== ykgA (Uncharacterized protein YkgA) in Bacillus subtilis [O34497] ==

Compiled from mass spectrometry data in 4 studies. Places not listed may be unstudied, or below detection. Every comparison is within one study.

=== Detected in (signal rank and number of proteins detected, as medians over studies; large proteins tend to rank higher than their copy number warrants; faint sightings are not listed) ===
- spores and germinating cells  rank 680 of 1500 (1 study)
- pellicle biofilm  rank 1000 of 2500 (1 study)
- cultured cells  rank 1100 of 2200 (1 study)

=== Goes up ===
- Bacillus subtilis PY79 wild-type cells | 3% ethanol (60 min) vs untreated | quantified only in WT ethanol (n=3)
- Bacillus subtilis PY79 cells with clean deletion of rsbRA-rsbS and all other stressosome components | 3% ethanol (60 min) vs untreated, in stressosome deletion strain | quantified only in Deletion ethanol (n=3)
- Bacillus subtilis PY79 cells with stop codons in rsbRA and rsbS and deletion of other stressosome components | 3% ethanol (60 min) vs untreated, in rsbRA/rsbS stop-codon strain | quantified only in Stop ethanol (n=3)
- Bacillus subtilis 168 cells grown in LB | transition phase vs late exponential phase, (p)ppGpp0 mutant | 11-fold (n=4)
- Bacillus subtilis 168 cells grown in LB | transition phase vs late exponential phase, (p)ppGpp0 ymcA double mutant | quantified only in ppGpp0 ΔymcA transition (n=4)

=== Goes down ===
- pellicle biofilm of Bacillus subtilis NCIB 3610 | 32 h vs 8 h of biofilm growth | 19-fold (n=3)